## Sus scrofa ERCC4, ERCC excision repair 4, endonuclease catalytic subunit

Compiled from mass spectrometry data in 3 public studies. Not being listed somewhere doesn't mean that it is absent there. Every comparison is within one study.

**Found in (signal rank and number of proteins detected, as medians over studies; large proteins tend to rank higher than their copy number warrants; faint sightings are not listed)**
granulosa cells; no. 1400 of 3100 (1 study)
pituitary gland; no. 3500 of 6400 (1 study)
pancreatic ductal organoids; no. 5200 of 8300 (1 study)